## Gln-Thr

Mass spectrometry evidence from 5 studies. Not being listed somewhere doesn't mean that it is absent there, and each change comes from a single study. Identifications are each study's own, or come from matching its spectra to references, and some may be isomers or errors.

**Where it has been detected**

jejunum lumen (Homo sapiens): 1 study
intestinal lumen (Homo sapiens): 1 study
stool (Homo sapiens): 1 study
A549 cells (Homo sapiens): 1 study
A549 cells (Homo sapiens with Rickettsia parkeri): 1 study
liver (Mus musculus): 1 study
cecal contents (Mus musculus): 1 study
cecal contents (Mus musculus with Eggerthella lenta): 1 study
large intestine contents (Mus musculus): 1 study
large intestine contents (Mus musculus with Eggerthella lenta): 1 study
small intestine contents (Mus musculus): 1 study
small intestine contents (Mus musculus with Eggerthella lenta): 1 study

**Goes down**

liver of adult mice; intermittent fasting vs ad libitum feeding, in wild-type mice: 2.3-fold (n=4)